**ATP synthase subunit b, chloroplastic (atpF), Chlamydomonas reinhardtii [Q8HTL5]**

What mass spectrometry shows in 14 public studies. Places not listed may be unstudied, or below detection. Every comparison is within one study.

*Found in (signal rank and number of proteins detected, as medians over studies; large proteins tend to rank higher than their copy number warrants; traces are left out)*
• cultured cells — #110 of 2000 (11 studies, middle half 97 to 230)

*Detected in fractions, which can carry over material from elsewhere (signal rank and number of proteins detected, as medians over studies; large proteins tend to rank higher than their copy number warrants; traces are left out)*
• thylakoids, BN-PAGE gel region — #11 of 820 (1 study)
• chloroplasts, thylakoid membranes — #28 of 380 (1 study)
• cultured cells, thylakoids — #100 of 2200 (1 study)
• cultured cells, membranes — #200 of 1800 (1 study)

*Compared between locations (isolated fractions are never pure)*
• low-density membrane vs thylakoid membrane [chloroplast membrane fractions from Chlamydomonas reinhardtii cells]: 27x lower (n=2)